**Dgkq (Diacylglycerol kinase theta), Rattus norvegicus [D3ZEY4]**

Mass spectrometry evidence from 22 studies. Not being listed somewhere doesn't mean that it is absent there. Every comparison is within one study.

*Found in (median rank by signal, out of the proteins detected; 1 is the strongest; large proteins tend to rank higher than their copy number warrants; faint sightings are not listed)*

  cerebellum molecular layer: no. 1700 of 5100 (1 study)
  frontal cortex: no. 2000 of 6700 (1 study)
  cerebellar white matter: no. 1800 of 4900 (1 study)
  brain: no. 1600 of 3500 (3 studies, 1400 to 2200)
  hippocampus: no. 2100 of 5200 (6 studies, 1100 to 4500)
  neurointermediate lobe of pituitary: no. 2600 of 7400 (2 studies, 1800 to 3400)
  medial amygdala: no. 2100 of 4500 (1 study)
  lateral septum: no. 1900 of 3800 (1 study)
  nucleus accumbens: no. 3100 of 5900 (2 studies, 1800 to 4400)
  spinal cord: no. 3900 of 6200 (3 studies, 1900 to 4000)
  kidney: no. 4600 of 7600 (2 studies, 4200 to 5100)
  INS-1E cells: no. 6400 of 10000 (1 study)

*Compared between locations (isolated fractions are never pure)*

  cytoplasm vs total lysate, in Rattus norvegicus INS-1E cells: 2.4x higher (n=3)

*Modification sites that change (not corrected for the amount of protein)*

  S22 and/or S26 phosphorylation (D3ZEY4): DNP vs untreated, in differentiated rat L6 myotubes: 1.6x lower (n=4)